# BT_3408 Fe-S cluster assembly protein SufD, Bacteroides thetaiotaomicron

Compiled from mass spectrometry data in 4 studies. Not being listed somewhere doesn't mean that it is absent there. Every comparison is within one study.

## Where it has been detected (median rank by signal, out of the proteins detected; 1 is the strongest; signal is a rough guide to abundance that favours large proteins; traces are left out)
• cultured cells (Bacteroides thetaiotaomicron with Agathobacter rectalis) [rank 240 of 2000 (1 study)]
• cultured cells [rank 480 of 1900 (4 studies, 220 to 630)]

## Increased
• whole cells of Bacteroides thetaiotaomicron VPI-5482 | BT1221 (G6PDH) deletion vs wild type | 1.7x (n=6)